Title: rssB (Regulator of RpoS) in Escherichia coli

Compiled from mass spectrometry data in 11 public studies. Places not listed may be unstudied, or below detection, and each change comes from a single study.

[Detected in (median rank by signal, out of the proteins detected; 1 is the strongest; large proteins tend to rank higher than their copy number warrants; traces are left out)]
• cultured cells; no. 1500 of 2400 (6 studies, 1100 to 1700)
• biofilm; no. 1600 of 2500 (1 study)

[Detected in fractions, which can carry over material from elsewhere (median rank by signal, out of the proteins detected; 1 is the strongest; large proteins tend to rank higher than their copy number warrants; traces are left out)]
• cultured cells, protein aggregates; no. 710 of 2400 (1 study)

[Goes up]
• evolved K4Me1 vs K4e parental strain, in engineered formatotrophic Escherichia coli K4 strains: quantified only in K4Me1 (n=3)
• evolved K4Me2 vs K4e parental strain, in engineered formatotrophic Escherichia coli K4 strains: quantified only in K4Me2 (n=3)
• Resc4 expression vs natural metC expression, in soluble fraction of E. coli delta metC cells grown in minimal medium to stationary phase: 2.2× (n=3)

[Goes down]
• hfq deletion vs wild type, in Escherichia coli K-12 MG1655 cells grown in Gutnick minimal medium and nitrogen-starved for 24 h: 1.6× (n=3)
• glucose plus casamino acids vs glucose only, argR deletion, in Escherichia coli BW25113 cells grown in M9 minimal medium: 1.6× (n=3)
• glucose plus casamino acids vs glucose only, strain LY177, in Escherichia coli cells grown in M9 minimal medium: 1.6× (n=3)

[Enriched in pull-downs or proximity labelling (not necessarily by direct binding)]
• Resc4 pull-down vs column without bait, in soluble lysate of Escherichia coli on Ni-NTA columns: quantified only in Resc4 bait (n=2)